Serum proteome of weaned pigs with Streptococcus suis meningitis compared with healthy pigs

Blood serum was taken by jugular venipuncture from weaned male Large White piglets on a commercial farm, at the same time as saliva. Some of the piglets had natural, clinically diagnosed meningitis caused by Streptococcus suis, a major bacterial pathogen of pigs; the others were clinically healthy. Systemic bacterial infection typically triggers a hepatic acute-phase response that changes the levels of many plasma proteins.

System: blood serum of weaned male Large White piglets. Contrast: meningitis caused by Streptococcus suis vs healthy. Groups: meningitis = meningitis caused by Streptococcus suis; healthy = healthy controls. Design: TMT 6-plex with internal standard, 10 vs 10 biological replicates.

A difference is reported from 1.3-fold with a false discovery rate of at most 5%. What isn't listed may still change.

Of 130 proteins tested, 8 were higher and 5 lower in “meningitis” than in “healthy”.

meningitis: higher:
- LOC106504547, SERPIN domain-containing protein — 1.9×, 10/10 agree
- ITIH4, Inter-alpha-trypsin inhibitor heavy chain H4 — 1.7×, 9/10 agree
- HP, Haptoglobin — 1.6×, 10/10 agree
- APCS, Serum amyloid P-component — 1.6×, 10/10 agree
- LOC100156325, SERPIN domain-containing protein — 1.6×, 10/10 agree
- A0A480VPD4, Alpha-1-antichymotrypsin — 1.5×, 9/10 agree
- A0A4X1SH92, SERPIN domain-containing protein — 1.5×, 10/10 agree
- LBP, Lipopolysaccharide-binding protein — 1.4×, 8/10 agree

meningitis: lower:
- HRG, Histidine-rich glycoprotein — 1.5×, 10/10 agree
- APOA1, Apolipoprotein A-I — 1.4×, 8/10 agree
- A0A4X1W7I8, Apolipoprotein F — 1.3×, 8/10 agree
- A0A480SQD8, Inter-alpha-trypsin inhibitor heavy chain H1 isoform a preproprotein — 1.3×, 10/10 agree
- VTN, Vitronectin — 1.3×, 9/10 agree

The proteins higher in meningitis are typical positive acute-phase proteins of the pig: haptoglobin, inter-alpha-trypsin inhibitor heavy chain H4, serum amyloid P, lipopolysaccharide-binding protein, alpha-1-antichymotrypsin and other serpins. Histidine-rich glycoprotein, apolipoprotein A-I, apolipoprotein F, the ITIH1 heavy chain and vitronectin fall, which is consistent with a negative acute-phase response.